## A8K690 cDNA FLJ76863, highly similar to Homo sapiens stress-induced-phosphoprotein 1 (Hsp70/Hsp90-organizing protein) (STIP1), mRNA, Homo sapiens

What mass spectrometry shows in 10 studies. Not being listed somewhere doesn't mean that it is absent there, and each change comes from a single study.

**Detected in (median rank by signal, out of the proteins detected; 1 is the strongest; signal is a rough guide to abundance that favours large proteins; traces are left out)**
* T2 cells [no. 13 of 4700 (1 study)]
* gingival fibroblasts (Homo sapiens with Human alphaherpesvirus 1) [no. 240 of 5200 (1 study)]
* coronary artery smooth muscle cells [no. 260 of 3600 (2 studies, 230 to 290)]
* hTERT-BJ-5ta fibroblasts [no. 280 of 2300 (1 study)]
* liver microtissues [no. 300 of 1300 (1 study)]
* mitral valve [no. 270 of 780 (1 study)]

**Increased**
* interferon gamma (M1 polarisation) vs M-CSF-only control — surface proteins of human monocyte-derived macrophages differentiated in culture from CD14+ blood monocytes — 1.8x (n=2)

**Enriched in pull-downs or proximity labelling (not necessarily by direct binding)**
* GFP-WDR34 full-length pull-down vs GFP alone — anti-GFP pull-downs from human hTERT-RPE1 WDR34-knockout cells stably expressing GFP-tagged proteins — 6.5x (n=2)
* GFP-WDR34 wild type pull-down vs GFP alone — GFP-trap pull-downs from human RPE1 WDR34-knockout cells stably expressing GFP-tagged proteins, after DSP cross-linking — 2.5x (n=3)
* GFP-WDR34 wild type pull-down vs GFP alone — GFP-Trap pull-downs from human RPE1 WDR34 knockout cells stably expressing GFP-tagged proteins — 3.8x (n=2)